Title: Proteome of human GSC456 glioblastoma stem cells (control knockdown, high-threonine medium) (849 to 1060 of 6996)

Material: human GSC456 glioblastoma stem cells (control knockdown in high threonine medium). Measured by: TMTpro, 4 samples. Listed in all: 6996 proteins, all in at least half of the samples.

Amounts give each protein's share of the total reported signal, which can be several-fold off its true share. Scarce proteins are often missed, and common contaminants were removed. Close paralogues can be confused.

gene_name	abundance (%)
SLC3A2	0.03
RANBP1	0.03
UBR5	0.03
CDK1	0.03
FKBP9	0.03
PICALM	0.03
ADH5	0.03
C19orf53	0.03
RPL36A	0.03
RPS5	0.03
IPO4	0.03
NUDT21	0.03
AFG2A	0.03
ACTL6A	0.03
CARS1	0.03
TSNAX	0.03
AKR1A1	0.03
PSMA4	0.03
TSR1	0.029
NLN	0.029
ARPC5	0.029
SELENBP1	0.029
IPO9	0.029
API5	0.029
MYO18A	0.029
ATP5PB	0.029
MYL12B	0.029
TUBB4B	0.029
RAP1GDS1	0.029
WASHC2A	0.029
EPS15L1	0.029
PSMC4	0.029
PRPF3	0.029
HNRNPDL	0.029
ARFGEF2	0.029
ACTC1	0.029
EIF3M	0.029
INA	0.029
UGDH	0.029
CCDC124	0.029
PSME3	0.029
CD2AP	0.029
FARP1	0.029
TLN2	0.029
FLOT2	0.029
SET	0.029
APRT	0.029
PCBP2	0.029
CTSD	0.029
RBBP7	0.029
RNF20	0.029
CBX3	0.029
CNN3	0.029
MRPS9	0.029
TBL2	0.029
NSDHL	0.029
RPS7	0.029
GSS	0.029
FAF2	0.029
SSBP1	0.029
COX4I1	0.029
TWF2	0.029
PCMT1	0.029
DARS2	0.029
CAP1	0.029
SDAD1	0.029
OXCT1	0.029
CCDC47	0.029
RPL18A	0.029
FREM2	0.029
ATXN2	0.028
TRIP11	0.028
SMARCAD1	0.028
RBM14	0.028
GTPBP4	0.028
PALS2	0.028
CDC5L	0.028
SCARB2	0.028
SMS	0.028
GPHN	0.028
ASPH	0.028
GNPDA1	0.028
EIF3E	0.028
IPO11	0.028
SUCLG2	0.028
NAPA	0.028
RPS6KA3	0.028
APMAP	0.028
RPL31	0.028
GSTP1	0.028
GRHPR	0.028
ACSL4	0.028
FANCI	0.028
TXLNG	0.028
RAB6A	0.028
AGPS	0.028
DUS3L	0.028
CUL2	0.028
PSMB1	0.028
GIGYF2	0.028
COTL1	0.028
HADH	0.028
PTCD3	0.028
HBS1L	0.028
GFM2	0.028
BOP1	0.028
CCDC50	0.028
NBAS	0.028
NELFB	0.028
NQO1	0.028
DLST	0.028
PCCA	0.028
ABHD14A-ACY1	0.028
NSFL1C	0.028
MLEC	0.028
HNRNPA0	0.028
CDC37	0.028
GSTO1	0.028
RBBP6	0.028
UNC45A	0.027
ME1	0.027
PACSIN2	0.027
ETF1	0.027
XPOT	0.027
SUGT1	0.027
PRKACA	0.027
YBX3	0.027
PAPOLA	0.027
UGP2	0.027
ALDH1L2	0.027
HEXB	0.027
G3BP1	0.027
CCDC6	0.027
C1QBP	0.027
CSK	0.027
DHX36	0.027
HECTD1	0.027
CUL4A	0.027
BSG	0.027
ANXA4	0.027
MAPK1	0.027
SLC25A13	0.027
ALDH6A1	0.027
GOLIM4	0.027
MEPCE	0.027
MAPT	0.027
HIP1R	0.027
STAU1	0.027
PABPC4	0.027
KIF2A	0.027
NIT2	0.027
NDUFS1	0.027
ARFGAP3	0.027
AGFG1	0.027
HLA-A	0.027
ACOT7	0.027
SRRM1	0.027
SNRPD2	0.027
BLVRA	0.027
SAMHD1	0.027
PTPN12	0.027
CSNK2A1	0.027
PMPCA	0.027
GNL3	0.027
RRP12	0.027
MRPL38	0.027
NAA10	0.027
HNRNPUL1	0.027
ITPA	0.027
GRSF1	0.027
EEF1A2	0.027
NOP56	0.027
MTOR	0.027
ERLIN1	0.027
MTA2	0.027
TNPO1	0.027
CNTNAP1	0.027
RPS8	0.027
LRPAP1	0.026
CTPS2	0.026
MTHFD2	0.026
ACADSB	0.026
PPP1R10	0.026
MTDH	0.026
MAGOH	0.026
ANXA11	0.026
RANBP3	0.026
PFDN6	0.026
GOLM1	0.026
STAT1	0.026
TPT1	0.026
SNX3	0.026
SERPINB6	0.026
DHX29	0.026
MRPS5	0.026
GPS1	0.026
MTSS2	0.026
PSMB7	0.026
RIF1	0.026
GMPR2	0.026
RPL21	0.026
RPL30	0.026
GALNT2	0.026
CPSF6	0.026
CYP51A1	0.026
RCN1	0.026
SMU1	0.026
SRI	0.026
AK2	0.026
TUBB3	0.026
ARF5	0.026
ASS1	0.026